Macaca mulatta ILF3 (Interleukin enhancer binding factor 3)

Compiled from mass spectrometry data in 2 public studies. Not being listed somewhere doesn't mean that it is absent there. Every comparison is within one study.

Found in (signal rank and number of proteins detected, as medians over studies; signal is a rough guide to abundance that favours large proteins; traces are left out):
* pituitary gland; no. 450 of 7200 (1 study)
* spleen; no. 520 of 6400 (1 study)
* ovary; no. 440 of 4400 (1 study)
* fallopian tube; no. 540 of 6400 (1 study)
* thymus; no. 570 of 6800 (1 study)
* adrenal gland; no. 620 of 7100 (1 study)
* ileocecum; no. 590 of 5300 (1 study)
* duodenum; no. 640 of 5900 (1 study)
* cecum; no. 700 of 6500 (1 study)
* thyroid gland; no. 700 of 5000 (1 study)
* uterus; no. 690 of 4800 (1 study)
* skin of back; no. 740 of 5300 (1 study)
* lung; no. 820 of 6200 (1 study)
* carotid artery; no. 800 of 4500 (1 study)
* pancreas; no. 870 of 5300 (1 study)
* aortic arch; no. 970 of 4800 (1 study)
* frontal pole; no. 1100 of 6000 (1 study)
* stomach; no. 1200 of 6600 (1 study)
* kidney; no. 1200 of 5900 (1 study)
* facial skin; no. 940 of 3400 (1 study)
* supramarginal gyrus; no. 1300 of 6200 (1 study)
* hypothalamus; no. 1300 of 6100 (1 study)
* superior temporal gyrus; no. 1300 of 6000 (1 study)
* liver; no. 1300 of 4900 (1 study)
* primary visual cortex; no. 760 of 1200 (1 study)
* hippocampus; no. 1700 of 5800 (1 study)
* femoral artery; no. 1400 of 3500 (1 study)
* heart; no. 1600 of 3300 (1 study)
* skeletal muscle; no. 1400 of 2000 (1 study)
* femoral vein; no. 2300 of 3300 (1 study)

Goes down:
* ovary of female rhesus macaques; elderly (23-27 years) vs juvenile (3 years): 1.6× (n=4)